# MRFAP1L1 MORF4 family-associated protein 1-like 1 in Homo sapiens

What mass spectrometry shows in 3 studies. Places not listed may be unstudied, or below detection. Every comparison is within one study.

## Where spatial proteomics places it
cytosol	NCI-H2009 cells

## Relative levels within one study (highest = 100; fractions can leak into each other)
HPB-ALL cells 100, Jurkat cells 42, A3 cells 41, CCRF-HSB-2 cells 40, down to LC4-1 cells 12

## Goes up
human HEK293T cells | MG132 vs DMSO in complete medium | 6.3x (n=4)
human HEK293T cells | MLN4924 vs DMSO in complete medium | 8.7x (n=4)
human HEK293T cells | MG132 vs DMSO in cysteine-free medium | 5.7x (n=4)
human HEK293T cells | MLN4924 vs DMSO in cysteine-free medium | 8.8x (n=4)

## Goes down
human NCI-H1944 lung adenocarcinoma cells | IFN-γ (24 h) vs no IFN-γ, both with negative control siRNA | 1.9x (n=3)
human NCI-H1944 lung adenocarcinoma cells | IFN-γ (24 h) vs no IFN-γ, both with PTP4A1 siRNA | 2.4x (n=3)